== Proteins of cerebral cortex synaptosomes from young cynomolgus macaques [1-466 of 7922] ==

Synaptosomes are pinched-off nerve terminals, often with attached postsynaptic membrane, recovered by gentle homogenization and centrifugation of brain tissue. Here the synaptosome-enriched pellet was prepared with a commercial extraction kit from fresh cerebral cortex of young adult cynomolgus macaques aged 7 to 11 years. Its proteins were identified and quantified by label-free data-independent acquisition mass spectrometry.

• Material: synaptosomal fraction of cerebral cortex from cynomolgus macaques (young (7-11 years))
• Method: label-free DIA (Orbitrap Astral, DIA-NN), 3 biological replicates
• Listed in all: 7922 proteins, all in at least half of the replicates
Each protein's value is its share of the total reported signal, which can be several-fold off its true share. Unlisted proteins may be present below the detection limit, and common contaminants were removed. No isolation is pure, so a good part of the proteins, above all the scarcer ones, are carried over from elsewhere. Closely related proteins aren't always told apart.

Malate dehydrogenase, mitochondrial (MDH2): 1.2%; ATP synthase subunit beta (ATP5F1B): 0.97%; Dihydropyrimidinase-related protein 2 (DPYSL2): 0.96%; Alpha-enolase (ENO1): 0.94%; Glyceraldehyde-3-phosphate dehydrogenase (A0A2K5TWA8): 0.86%; Fructose-bisphosphate aldolase (A0A2K5UW82): 0.79%; phosphopyruvate hydratase (ENO2): 0.69%; Guanine nucleotide-binding protein G(I)/G(S)/G(T) subunit beta-1 (GNB1): 0.65%.
ATP synthase subunit alpha (ATP5F1A): 0.64%; Macrophage migration inhibitory factor (MIF): 0.63%; ATP synthase subunit d, mitochondrial (A0A2K5U1U7): 0.57%; Brain acid soluble protein 1 (A0A7N9CXH8): 0.55%; Syntaxin-binding protein 1 (STXBP1): 0.52%; Sodium/potassium-transporting ATPase subunit alpha (ATP1A1): 0.51%; Triosephosphate isomerase (TPI1): 0.51%; Heat shock cognate 71 kDa protein (A0A2K5WNF9): 0.5%.
Aconitate hydratase, mitochondrial (ACO2): 0.49%; Synapsin II (SYN2): 0.46%; Tubulin beta-2A chain (TUBB2A/TUBB3): 0.45%; Microtubule-associated protein (MAPT): 0.43%; Cytochrome c oxidase subunit 5B, mitochondrial (COX5B): 0.43%; Protein kinase C and casein kinase substrate in neurons protein 1 (PACSIN1): 0.42%; Fructose-bisphosphate aldolase C (ALDOC): 0.42%; Neuronal membrane glycoprotein M6-a (GPM6A): 0.41%.
Sodium/potassium-transporting ATPase subunit beta-1 (ATP1B1): 0.39%; 14-3-3 protein zeta/delta (YWHAZ): 0.39%; Prohibitin (PHB1): 0.38%; Septin-5 (SEPTIN5): 0.38%; Ubiquitin-ribosomal protein eL40 fusion protein (UBA52): 0.38%; Glial fibrillary acidic protein (GFAP): 0.37%; Tubulin beta-4A chain (TUBB4A): 0.36%; 10 kDa heat shock protein, mitochondrial (G7PJL0): 0.35%.
Aspartate aminotransferase, mitochondrial (GOT2): 0.35%; NADH dehydrogenase [ubiquinone] flavoprotein 2, mitochondrial (G7PWD9): 0.34%; Amphiphysin (AMPH): 0.33%; Superoxide dismutase [Mn], mitochondrial (SOD2): 0.33%; Ubiquinol-cytochrome c reductase core protein 2 (A0A2K5WYY4): 0.33%; Cathepsin D (CTSD): 0.32%; Prosaposin (PSAP): 0.32%; ATP synthase subunit O, mitochondrial (ATP5PO): 0.31%.
Multifunctional fusion protein (SNAP25): 0.31%; Malate dehydrogenase (MDH1): 0.31%; Visinin-like protein 1 (VSNL1): 0.3%; Tubulin polymerization promoting protein (A0A7N9C6W3): 0.3%; Beta-synuclein (SNCB): 0.3%; V-type proton ATPase subunit (ATP6V0D1): 0.29%; Dihydrolipoyllysine-residue succinyltransferase component of 2-oxoglutarate dehydrogenase complex, mitochondrial (DLST): 0.29%; Voltage-dependent anion-selective channel protein 1 (A0A2K5VWM5): 0.29%.
Tubulin alpha-4A chain (TUBA4A): 0.28%; EF-hand domain-containing protein (A0A2K5UJ79): 0.28%; Phosphatidylethanolamine-binding protein 1 (PEBP1): 0.28%; NADH-ubiquinone oxidoreductase 75 kDa subunit, mitochondrial (NDUFS1): 0.28%; Cytochrome b-c1 complex subunit Rieske, mitochondrial (A0A7N9CTH0): 0.27%; Isocitrate dehydrogenase [NADP], mitochondrial (IDH2): 0.27%; Citrate synthase, mitochondrial (CS): 0.26%; Syntaxin-1B (STX1B): 0.26%.
Actin, cytoplasmic 1 (ACTB): 0.26%; Glutamine synthetase (GLUL): 0.26%; Ribonuclease inhibitor (RNH1): 0.26%; Voltage-dependent anion-selective channel protein 2 (VDAC2): 0.26%; Macaca fascicularis brain cDNA clone: QmoA-10829, similar to human ubiquinol-cytochrome c reductase core protein I(UQCRC1), mRNA, RefSeq: NM_003365.2 (UQCRC1): 0.26%; Ubiquitin carboxyl-terminal hydrolase isozyme L1 (UCHL1): 0.26%; Pyruvate kinase (I7GH00): 0.25%; Stress-70 protein, mitochondrial (HSPA9): 0.25%.
Tubulin alpha-1B chain (TUBA1B): 0.24%; Neural cell adhesion molecule 1 (NCAM1): 0.24%; Synaptophysin (SYP): 0.24%; Guanine nucleotide-binding protein G(o) subunit alpha (A0A2K5V3X8): 0.24%; 60 kDa heat shock protein, mitochondrial (I7G496): 0.24%; Cytochrome c oxidase subunit 6B1 (COX6B1): 0.24%; Protein disulfide-isomerase (PDIA3): 0.24%; Sodium/potassium-transporting ATPase subunit alpha (ATP1A3): 0.23%.
78 kDa glucose-regulated protein (HSPA5): 0.23%; Peroxiredoxin-5 (PRDX5): 0.23%; EF-hand domain-containing protein (A0A7N9D272): 0.22%; Internexin neuronal intermediate filament protein alpha (INA): 0.22%; Reticulon (A0A2K5UVG7): 0.22%; Tubulin beta chain (TUBB4B): 0.22%; Neurofilament light polypeptide (NEFL): 0.21%; Amino acid transporter (SLC1A2): 0.21%.
Cytochrome c oxidase subunit 6C (COX6C): 0.21%; Thy-1 membrane glycoprotein (THY1): 0.21%; 14-3-3 protein gamma (YWHAG): 0.21%; Vesicle-fusing ATPase (NSF): 0.21%; Acetyltransferase component of pyruvate dehydrogenase complex (DLAT): 0.2%; ATP synthase F1 subunit delta (ATP5F1D): 0.2%; Peptidyl-prolyl cis-trans isomerase (EGM_02384): 0.2%; Tubulin beta chain (TUBB): 0.2%.
Cytochrome c oxidase subunit 7A2, mitochondrial (COX7A2): 0.2%; Ig-like domain-containing protein (A0A2K5VVA8): 0.2%; Neuroplastin (NPTN): 0.2%; Cytochrome c oxidase subunit 4 (COX4I1): 0.2%; 14-3-3 protein beta/alpha (YWHAB): 0.2%; Proline rich transmembrane protein 2 (PRRT2): 0.2%; Serine/threonine-protein phosphatase (PPP3CA): 0.19%; Fascin (FSCN1): 0.19%.
Thioredoxin-dependent peroxide reductase, mitochondrial (PRDX3): 0.19%; Stratifin (SFN): 0.19%; Neurofilament medium polypeptide (A0A2K5VK51): 0.19%; Calreticulin (CALR): 0.19%; Microtubule-associated protein (MAP2): 0.19%; Nucleoside diphosphate kinase (NME1): 0.19%; Pyruvate dehydrogenase E1 component subunit beta (PDHB): 0.18%; dynamin GTPase (DNM3): 0.18%.
Voltage-dependent anion-selective channel protein 3 (VDAC3): 0.18%; L-lactate dehydrogenase B chain (LDHB): 0.18%; Acetyl-CoA acetyltransferase, mitochondrial (ACAT1): 0.18%; Microtubule associated protein 1A (MAP1A): 0.18%; AP complex subunit beta (AP2B1): 0.18%; Synaptogyrin (A0A2K5WL10): 0.18%; dynamin GTPase (DNM1): 0.17%; Alpha-synuclein (SNCA): 0.17%.
V-type proton ATPase subunit E 1 (ATP6V1E1): 0.17%; Secretory carrier-associated membrane protein (A0A2K5V7A0): 0.17%; Fumarylacetoacetate hydrolase domain containing 2A (FAHD2A): 0.17%; Succinate--CoA ligase (SUCLG1): 0.17%; Brain cDNA, clone: QtrA-12443, similar to human ubiquinol-cytochrome c reductase core protein II(UQCRC2) (Q4R4W6): 0.17%; Cytochrome b-c1 complex subunit 7 (A0A7N9CI04): 0.17%; Septin (SEPTIN7): 0.17%; Rab GDP dissociation inhibitor alpha (GDI1): 0.17%.
Brevican core protein (BCAN): 0.17%; Contactin-1 (CNTN1): 0.17%; Ras-related protein Rab-3A (RAB3A): 0.17%; L1 cell adhesion molecule (L1CAM): 0.17%; Synaptotagmin-1 (SYT1): 0.16%; Elongation factor Tu (TUFM): 0.16%; protein deglycase (PARK7): 0.16%; Dimethylarginine dimethylaminohydrolase 1 (DDAH1): 0.16%.
Transgelin-3 (TAGLN3): 0.16%; Fumarate hydratase, mitochondrial (FH): 0.16%; 14-3-3 protein epsilon (YWHAE): 0.16%; Cytochrome c (EGM_12683): 0.16%; Transitional endoplasmic reticulum ATPase (VCP): 0.16%; Protein-L-isoaspartate(D-aspartate) O-methyltransferase (PCMT1): 0.16%; Complexin-1 (CPLX1): 0.16%; Neurogranin (NRGN): 0.16%.
Spectrin alpha, non-erythrocytic 1 (SPTAN1): 0.16%; MARVEL domain-containing protein (A0A7N9CPC9): 0.15%; V-type proton ATPase subunit a (ATP6V0A1): 0.15%; Heat shock cognate 71 kDa protein (A0A2K5TL42): 0.15%; Profilin (PFN1): 0.15%; Succinyl-CoA:3-ketoacid-coenzyme A transferase (OXCT1): 0.15%; Cytochrome c oxidase subunit NDUFA4 (NDUFA4): 0.15%; Clathrin heavy chain (CLTC): 0.15%.
NADH dehydrogenase [ubiquinone] iron-sulfur protein 3, mitochondrial (NDUFS3): 0.15%; Phosphoglycerate mutase (PGAM1): 0.15%; Pyruvate kinase (PKM): 0.15%; Vacuolar proton pump subunit B (ATP6V1B2): 0.15%; Dihydrolipoyl dehydrogenase, mitochondrial (DLD): 0.15%; Dihydropteridine reductase (QDPR): 0.15%; Signal regulatory protein alpha (A0A2K5VYQ9): 0.15%; calcium/calmodulin-dependent protein kinase (CAMK2A): 0.14%.
Rho GDP-dissociation inhibitor 1 (ARHGDIA): 0.14%; AU RNA binding methylglutaconyl-CoA hydratase (AUH): 0.14%; F-actin-capping protein subunit beta (CAPZB): 0.14%; Neuronal cell adhesion molecule (NRCAM): 0.14%; Poly(rC) binding protein 1 (PCBP1): 0.14%; Phosphoglycerate kinase 1 (PGK1): 0.13%; Sodium/potassium-transporting ATPase subunit alpha (ATP12A): 0.13%; Coronin-1A (CORO1A): 0.13%.
ADP-ribosylation factor 1 (ARF1): 0.13%; Vesicle-associated membrane protein 2 (VAMP2): 0.13%; Tenascin R (TNR): 0.13%; Stress-induced-phosphoprotein 1 (STIP1): 0.13%; Neurofascin (NFASC): 0.13%; Spectrin beta chain (SPTBN1): 0.13%; Alpha-crystallin B chain (CRYAB): 0.13%; Glutamate dehydrogenase 1, mitochondrial (GLUD1): 0.13%.
SH3 domain containing GRB2 like 2, endophilin A1 (SH3GL2): 0.13%; WD repeat domain 1 (WDR1): 0.13%; Heat shock protein HSP 90-beta (HSP90AB1): 0.13%; Bridging integrator 1 (BIN1): 0.13%; Oligodendrocyte myelin glycoprotein (OMG): 0.13%; Cathepsin B (CTSB): 0.13%; Heat shock 70 kDa protein 1-like (HSPA1L): 0.13%; Ubiquitin-conjugating enzyme E2 N (UBE2N): 0.13%.
Peroxiredoxin-6 (PRDX6): 0.13%; Sodium/potassium-transporting ATPase subunit alpha (ATP1A4): 0.13%; Sorcin (SRI): 0.13%; Myelin basic protein (A0A2K5VYA5): 0.13%; Actin-related protein 2/3 complex subunit 5 (ARPC5L): 0.13%; Glycoprotein M6B (GPM6B): 0.12%; Microtubule associated protein 1B (MAP1B): 0.12%; Septin (A0A2K5X3R5): 0.12%.
ATP synthase protein 8 (ATP8): 0.12%; Microtubule associated protein 6 (MAP6): 0.12%; Superoxide dismutase [Cu-Zn] (SOD1): 0.12%; Dihydropyrimidinase like 3 (DPYSL3): 0.12%; Adducin 1 (ADD1): 0.12%; NADH dehydrogenase [ubiquinone] 1 alpha subcomplex subunit 2 (NDUFA2): 0.12%; peptidylprolyl isomerase (FKBP2): 0.12%; ATP synthase subunit e, mitochondrial (A0A7N9IDG4): 0.12%.
Protein NDRG2 (NDRG2): 0.11%; Cell adhesion molecule 2 (CADM2): 0.11%; Immunoglobulin superfamily member 8 (IGSF8): 0.11%; Cytochrome c oxidase subunit 5A, mitochondrial (COX5A): 0.11%; Adaptin ear-binding coat-associated protein 1 (NECAP1): 0.11%; ADP/ATP translocase 4 (SLC25A31): 0.11%; Prohibitin (A0A2K5W040): 0.11%; Cytochrome c oxidase subunit 7C, mitochondrial (COX7C): 0.11%.
Peroxiredoxin-2 (PRDX2): 0.11%; Haloacid dehalogenase-like hydrolase domain-containing protein 2 (HDHD2): 0.11%; RAB33B, member RAS oncogene family (RAB33B): 0.11%; NADH dehydrogenase [ubiquinone] 1 alpha subcomplex subunit 12 (NDUFA12): 0.11%; Hemoglobin subunit beta (HBB): 0.11%; Erythrocyte membrane protein band 4.1 like 3 (EPB41L3): 0.11%; V-type proton ATPase subunit G (ATP6V1G2): 0.11%; Tropomyosin alpha-3 chain (A0A2K5WHD1): 0.1%.
Adenylate kinase isoenzyme 1 (AK1): 0.1%; Electron transfer flavoprotein subunit alpha, mitochondrial (ETFA): 0.1%; calcium/calmodulin-dependent protein kinase (CAMK2G): 0.1%; 5'-3' exonuclease PLD3 (PLD3): 0.1%; Creatine kinase U-type, mitochondrial (CKMT2): 0.1%; Calcium-transporting ATPase (ATP2B2): 0.1%; Versican core protein (VCAN): 0.1%; 3-hydroxyacyl-CoA dehydrogenase (HADH): 0.099%.
Hydroxysteroid 17-beta dehydrogenase 10 (HSD17B10): 0.099%; Bassoon presynaptic cytomatrix protein (BSN): 0.099%; Single stranded DNA binding protein 1 (SSBP1): 0.098%; Glutathione S-transferase LANCL1 (LANCL1): 0.098%; Creatine kinase U-type, mitochondrial (A0A2K5ULD9): 0.098%; glutathione transferase (GSTP1): 0.097%; Hypoxanthine-guanine phosphoribosyltransferase (HPRT1): 0.097%; Acyl-CoA thioesterase 7 (ACOT7): 0.096%.
Glyoxalase domain containing 4 (GLOD4): 0.096%; Heat shock protein HSP 90-alpha (HSP90AA1): 0.096%; Aspartate aminotransferase, cytoplasmic (GOT1): 0.095%; Dihydropyrimidine dehydrogenase (DPYD): 0.095%; Carbonyl reductase [NADPH] 1 (CBR1): 0.094%; Ankyrin 2 (ANK2): 0.094%; G protein subunit beta 2 (GNB2): 0.094%; Astrocytic phosphoprotein PEA-15 (PEA15): 0.094%.
Aldehyde dehydrogenase 1A1 (ALDH1A1): 0.094%; Uncharacterized protein (A0A2K5U6X7): 0.093%; NADH dehydrogenase [ubiquinone] 1 alpha subcomplex subunit 5 (NDUFA5): 0.093%; Heat shock protein family A (Hsp70) member 12A (HSPA12A): 0.093%; Pyridoxal phosphatase (PDXP): 0.092%; Calcium-transporting ATPase (ATP2B1): 0.092%; Reticulon (RTN4): 0.092%; Syntaxin-1A (STX1A): 0.091%.
Na(+)/H(+) exchange regulatory cofactor NHE-RF1 (NHERF1): 0.09%; Succinate dehydrogenase [ubiquinone] iron-sulfur subunit, mitochondrial (G7NUQ9): 0.09%; LIM and SH3 domain protein 1 (LASP1): 0.09%; Large ribosomal subunit protein P2 (EGM_18901): 0.09%; NADH dehydrogenase [ubiquinone] flavoprotein 1, mitochondrial (NDUFV1): 0.089%; H(+)-transporting two-sector ATPase (A0A7N9IGI2): 0.089%; Vimentin (VIM): 0.088%; MICOS complex subunit MIC60 (IMMT): 0.087%.
Macaca fascicularis brain cDNA clone: QflA-21004, similar to human microtubule-associated protein, RP/EB family, member 3(MAPRE3), mRNA, RefSeq: NM_012326.2 (MAPRE3): 0.087%; Hsp70-interacting protein N-terminal domain-containing protein (A0A2K5TLD4): 0.087%; Heterogeneous nuclear ribonucleoprotein K (HNRNPK): 0.087%; NADH dehydrogenase [ubiquinone] iron-sulfur protein 8, mitochondrial (NDUFS8): 0.086%; Sodium/potassium-transporting ATPase subunit beta (ATP1B2): 0.086%; C-terminal binding protein 1 (CTBP1): 0.085%; Fatty acid-binding protein, heart (FABP3): 0.084%; ATP synthase peripheral stalk subunit F6, mitochondrial (ATP5PF): 0.084%.
NDRG family member 4 (NDRG4): 0.084%; Collapsin response mediator protein 1 (CRMP1): 0.083%; SH3-containing GRB2-like protein 3-interacting protein 1 (SGIP1): 0.083%; ATP synthase subunit (A0A2K5UKY4): 0.083%; Lactoylglutathione lyase (GLO1): 0.082%; AP-2 complex subunit alpha (AP2A1): 0.082%; proton-translocating NAD(P)(+) transhydrogenase (NNT): 0.081%; Vesicle-associated membrane protein 3 (VAMP3): 0.081%.
Stathmin (STMN1): 0.081%; Cofilin-1 (CFL1): 0.08%; Brain cDNA, clone: QtrA-10046, similar to human protein phosphatase 2 (formerly 2A), regulatory subunitA (PR 65), alpha isoform (PPP2R1A) (PPP2R1A): 0.08%; Protein phosphatase 3 regulatory subunit B, alpha (PPP3R1): 0.079%; Ubiquitin-conjugating enzyme E2 variant 2 (UBE2V2): 0.079%; Annexin (ANXA6): 0.079%; Macaca fascicularis brain cDNA clone: QflA-18737, similar to human microtubule-associated protein 1 light chain 3 alpha(MAP1LC3A), transcript variant 1, mRNA, RefSeq: NM_032514.2 (MAP1LC3A): 0.079%; Neurocan (NCAN): 0.079%.
SRC kinase signaling inhibitor 1 (SRCIN1): 0.078%; Palmitoyl-protein thioesterase ABHD10, mitochondrial (ABHD10): 0.078%; Endoplasmin (HSP90B1): 0.078%; Hexokinase-1 (HK1): 0.077%; NADH dehydrogenase [ubiquinone] 1 beta subcomplex subunit 10 (NDUFB10): 0.077%; Contactin associated protein 1 (CNTNAP1): 0.076%; Adenylyl cyclase-associated protein 1 (CAP1): 0.076%; Hydroxyacylglutathione hydrolase, mitochondrial (HAGH): 0.076%.
Tropomyosin alpha-1 chain (TPM1): 0.076%; NSF attachment protein beta (NAPB): 0.076%; Glutathione reductase (GSR): 0.074%; Isocitrate dehydrogenase [NAD] subunit beta, mitochondrial (IDH3B): 0.074%; Actin-related protein 2/3 complex subunit 4 (ARPC4): 0.074%; Destrin (DSTN): 0.073%; Clusterin (CLU): 0.073%; Leukocyte surface antigen CD47 (CD47): 0.073%.
methylmalonate-semialdehyde dehydrogenase (CoA acylating) (ALDH6A1): 0.072%; Proteasome subunit alpha type-1 (PSMA1): 0.072%; Copine 6 (CPNE6): 0.072%; Acyl carrier protein (A0A2K5U672): 0.072%; D-3-phosphoglycerate dehydrogenase (PHGDH): 0.072%; Cell adhesion molecule 3 (CADM3): 0.071%; Solute carrier family 25 member 3 (SLC25A3): 0.071%; Small ribosomal subunit protein uS11 (RPS14): 0.071%.
Glutathione peroxidase (GPX4): 0.071%; Neuronal growth regulator 1 (NEGR1): 0.07%; Glucose-6-phosphate isomerase (GPI): 0.07%; Enoyl-CoA hydratase, mitochondrial (ECHS1): 0.07%; Cofilin-2 (CFL2): 0.069%; AP-2 complex subunit mu (AP2M1): 0.069%; NADH dehydrogenase [ubiquinone] iron-sulfur protein 4, mitochondrial (NDUFS4): 0.069%; Succinate dehydrogenase [ubiquinone] flavoprotein subunit, mitochondrial (SDHA): 0.069%.
T-complex protein 1 subunit epsilon (CCT5): 0.069%; S-phase kinase-associated protein 1 (SKP1): 0.069%; 4-aminobutyrate aminotransferase, mitochondrial (ABAT): 0.069%; Synaptic vesicle glycoprotein 2B (SV2B): 0.068%; Synaptopodin (SYNPO): 0.068%; AP-2 complex subunit alpha (AP2A2): 0.068%; Synaptic vesicle glycoprotein 2A (SV2A): 0.068%; Prostaglandin E synthase 3 (PTGES3): 0.068%.
ATP-dependent 6-phosphofructokinase (A0A7N9CRD0): 0.067%; Succinate dehydrogenase [ubiquinone] iron-sulfur subunit, mitochondrial (A0A2K5TW26): 0.067%; Electron transfer flavoprotein subunit beta (ETFB): 0.067%; 2',3'-cyclic-nucleotide 3'-phosphodiesterase (CNP): 0.067%; Gamma-soluble NSF attachment protein (NAPG): 0.067%; Limbic system associated membrane protein (LSAMP): 0.067%; PRA1 family protein 3 (ARL6IP5): 0.067%; glutaminase (GLS): 0.067%.
GTP-binding nuclear protein Ran (RAN): 0.067%; Dynactin subunit 2 (DCTN2): 0.066%; Dihydrolipoamide acetyltransferase component of pyruvate dehydrogenase complex (PDHX): 0.066%; Aldo-keto reductase family 1 member C1 (AKR1C1): 0.066%; 2,4-dienoyl-CoA reductase [(3E)-enoyl-CoA-producing] (DECR1): 0.066%; ADP/ATP translocase (SLC25A4): 0.066%; Heat shock protein family A (Hsp70) member 4 like (HSPA4L): 0.066%; ATP synthase F1 subunit epsilon (ATP5F1E): 0.066%.
Amino acid transporter (SLC1A3): 0.066%; Cytochrome b-c1 complex subunit 6, mitochondrial (UQCRH): 0.065%; Adenylate kinase 4, mitochondrial (AK4): 0.064%; Neural cell adhesion molecule 2 (NCAM2): 0.064%; Neurofilament heavy chain (NEFH): 0.064%; Serine/threonine-protein phosphatase (PPP2CB): 0.064%; Thymosin beta (TMSB4X): 0.064%; Clathrin light chain (CLTB): 0.064%.
G protein subunit beta 4 (GNB4): 0.063%; Alpha-1,4 glucan phosphorylase (PYGB): 0.063%; ADP/ATP translocase (SLC25A6): 0.063%; Dynamin-1-like protein (DNM1L): 0.061%; FXYD domain-containing ion transport regulator (A0A2K5UCS2): 0.061%; UTP--glucose-1-phosphate uridylyltransferase (UGP2): 0.061%; Reticulocalbin 1 (RCN1): 0.061%; NADH dehydrogenase [ubiquinone] iron-sulfur protein 5 (NDUFS5): 0.061%.
Opioid binding protein/cell adhesion molecule like (OPCML): 0.06%; Guanine deaminase (GDA): 0.06%; Isovaleryl-CoA dehydrogenase, mitochondrial (IVD): 0.06%; Mitochondrial import inner membrane translocase subunit (A0A2K5V5F5): 0.059%; Ras-related protein Rab-3 (RAB3C): 0.059%; Cytochrome c1 (CYC1): 0.059%; Glutamine amidotransferase class 1 domain containing 3 (GATD3): 0.059%; NADH dehydrogenase [ubiquinone] iron-sulfur protein 7, mitochondrial (A0A2K5TZV4): 0.059%.
Dematin actin binding protein (DMTN): 0.059%; Galectin (A0A2K5UYR9): 0.059%; Solute carrier family 8 member A2 (SLC8A2): 0.059%; Heterogeneous nuclear ribonucleoproteins A2/B1 (HNRNPA2B1): 0.059%; Dihydropyrimidinase like 5 (DPYSL5): 0.058%; Ubiquitin-like modifier-activating enzyme 1 (UBA1): 0.058%; ATPase H+ transporting accessory protein 1 (ATP6AP1): 0.058%; Hypoxia up-regulated protein 1 (HYOU1): 0.058%.
Calcium-transporting ATPase (ATP2B4): 0.058%; Dynein light chain roadblock (DYNLRB1): 0.057%; Septin-type G domain-containing protein (A0A2K5V965): 0.057%; Clathrin light chain (CLTA): 0.057%; Cytochrome c oxidase subunit 2 (MT-CO2): 0.057%; Ketimine reductase mu-crystallin (CRYM): 0.057%; Succinate-semialdehyde dehydrogenase (ALDH5A1): 0.056%; Transcription factor A, mitochondrial (TFAM): 0.056%.
ATP synthase subunit f, mitochondrial (Q2PFS5): 0.056%; Histidine triad nucleotide binding protein 2 (HINT2): 0.056%; Cell adhesion molecule 1 (CADM1): 0.056%; Adducin 2 (ADD2): 0.056%; Isocitrate dehydrogenase [NAD] subunit gamma, mitochondrial (IDH3G): 0.056%; NADH dehydrogenase [ubiquinone] 1 alpha subcomplex assembly factor 3 (NDUFAF3): 0.055%; Guanine nucleotide-binding protein subunit beta-5 (GNB5): 0.055%; T-complex protein 1 subunit beta (CCT2): 0.055%.
Eukaryotic translation initiation factor 4H (EIF4H): 0.055%; SH3 domain containing GRB2 like 3, endophilin A3 (SH3GL3): 0.054%; Cortactin (CTTN): 0.054%; Gamma-synuclein (SNCG): 0.053%; Serine/threonine-protein kinase PAK 3 (PAK3): 0.053%; Synaptosome associated protein 91 (SNAP91): 0.053%; peptidylprolyl isomerase (A0A2K5TN05): 0.053%; Hyaluronan and proteoglycan link protein 2 (HAPLN2): 0.053%.
Mammalian ependymin-related protein 1 (EPDR1): 0.052%; Actin-related protein 2 (ACTR2): 0.052%; Charged multivesicular body protein 4B (CHMP4B): 0.052%; Solute carrier family 3 member 2 (SLC3A2): 0.052%; Endoplasmic reticulum resident protein 29 (A0A2K5UDR7): 0.052%; Cysteine-rich protein 2 (CRIP2): 0.052%; Tripartite motif-containing protein 2 (TRIM2): 0.051%; Ubiquitin conjugating enzyme E2 M (UBE2M): 0.051%.
Trifunctional enzyme subunit beta, mitochondrial (HADHB): 0.051%; Medium-chain specific acyl-CoA dehydrogenase, mitochondrial (ACADM): 0.051%; Tetraspanin (CD81): 0.051%; Eukaryotic translation initiation factor 5A (EIF5A2): 0.05%; ATP synthase F(1) complex subunit gamma, mitochondrial (ATP5F1C): 0.05%; Solute carrier family 25 member 12 (SLC25A12): 0.05%; A-kinase anchoring protein 12 (AKAP12): 0.049%; Sidoreflexin (SFXN1): 0.049%.
Discs large MAGUK scaffold protein 4 (DLG4): 0.049%; Histone H4 (QtsA-19327): 0.049%; Dipeptidyl aminopeptidase-like protein 6 (DPP6): 0.049%; Heat shock protein 105 kDa (HSPH1): 0.049%; G protein-coupled receptor 37 like 1 (GPR37L1): 0.049%; SRA stem-loop interacting RNA binding protein (SLIRP): 0.049%; 14-3-3 protein theta (YWHAQ): 0.049%; ATP synthase subunit d, mitochondrial (A0A7N9D0N9): 0.049%.
Cytochrome c oxidase subunit 7A-related protein, mitochondrial (A0A2K5VLM0): 0.048%; Macaca fascicularis brain cDNA clone: QbsB-10961, similar to human N-ethylmaleimide-sensitive factor attachment protein,alpha (NAPA), mRNA, RefSeq: NM_003827.1 (NAPA): 0.048%; 14-3-3 domain-containing protein (A0A7N9DCE6): 0.048%; Transketolase (TKT): 0.048%; Tyrosine-protein kinase receptor (NTRK2): 0.048%; Adenylyl cyclase-associated protein (CAP2): 0.048%; CaM kinase-like vesicle-associated protein (CAMKV): 0.048%; Receptor expression-enhancing protein (REEP5): 0.047%.
Cell adhesion molecule 4 (CADM4): 0.047%; Protein lin-7 homolog (LIN7A): 0.047%; BCL2 interacting protein 2 (BNIP2): 0.047%; Peptidyl-prolyl cis-trans isomerase (PPIB): 0.047%; Thioredoxin like 1 (TXNL1): 0.047%; Neurotrimin (NTM): 0.047%; S-formylglutathione hydrolase (ESD): 0.047%; Calnexin (CANX): 0.047%.
Inositol monophosphatase 1 (IMPA1): 0.047%; Prohibitin (A0A2K5UUX7): 0.047%; Glia maturation factor (GMFB): 0.046%; RNA-splicing ligase RtcB homolog (RTCB): 0.046%; Four and a half LIM domains 1 (FHL1): 0.046%; Calumenin (CALU): 0.046%; Leucine rich repeat containing 47 (LRRC47): 0.046%; Tubulin beta-3 chain (TUBB3): 0.046%.
Macaca fascicularis brain cDNA clone: QmoA-11396, similar to human ras homolog gene family, member B (RHOB), mRNA, RefSeq: NM_004040.2 (RHOB): 0.046%; Oxidation resistance protein 1 (OXR1): 0.046%; Short/branched chain specific acyl-CoA dehydrogenase, mitochondrial (ACADSB): 0.046%; Paralemmin-1 (PALM): 0.046%; Erythrocyte membrane protein band 4.1 like 1 (EPB41L1): 0.046%; Ubiquitin-like protein NEDD8 (TINF2): 0.046%; Gap junction alpha-1 protein (GJA1): 0.045%; H(+)-transporting two-sector ATPase (A0A2K5TMW5): 0.045%.
NADH dehydrogenase [ubiquinone] 1 beta subcomplex subunit 3 (NDUFB3): 0.045%; CB1 cannabinoid receptor-interacting protein 1 (CNRIP1): 0.045%; Endophilin-A2 (SH3GL1): 0.045%; Small ribosomal subunit protein RACK1 (GNB2L1): 0.045%; Guanine nucleotide-binding protein subunit alpha (GNA14): 0.045%; Annexin A5 (ANXA5): 0.045%; ADP-ribosylation factor-like protein 3 (ARL3): 0.044%; Rabphilin 3A (RPH3A): 0.044%.
Septin-4 (SEPTIN4): 0.044%; Septin (SEPTIN6): 0.044%; Drebrin 1 (DBN1): 0.044%; Succinate--CoA ligase (SUCLA2): 0.044%; 3-hydroxyisobutyrate dehydrogenase (HIBADH): 0.044%; Rab GDP dissociation inhibitor (GDI2): 0.044%; Low molecular weight phosphotyrosine protein phosphatase (ACP1): 0.043%; Myelin-oligodendrocyte glycoprotein (MOG): 0.043%.
Intercellular adhesion molecule 5 (ICAM5): 0.043%; Small ribosomal subunit protein eS8 (RPS8): 0.043%; Activated RNA polymerase II transcriptional coactivator p15 (SUB1): 0.043%; peptidylprolyl isomerase (A0A2K5UJ70): 0.043%; Ras-related protein Rab-2A (RAB2A): 0.043%; X-prolyl aminopeptidase 3 (XPNPEP3): 0.042%; V-type proton ATPase subunit G (ATP6V1G1): 0.042%; Aminopeptidase (NPEPPS): 0.042%.
Amine oxidase (MAOB): 0.042%; Acetyl-CoA acyltransferase 2 (ACAA2): 0.042%.

The top of the list is dominated by glycolytic enzymes (enolases, GAPDH, aldolases, triosephosphate isomerase) and mitochondrial respiratory and TCA-cycle proteins such as ATP synthase subunits and malate dehydrogenase 2, as expected because nerve terminals are packed with mitochondria. Presynaptic proteins such as syntaxin-binding protein 1, synapsin II, SNAP25, amphiphysin and beta-synuclein also rank highly. This is a crude fraction that also carries glial material, shown by the high rank of glial fibrillary acidic protein.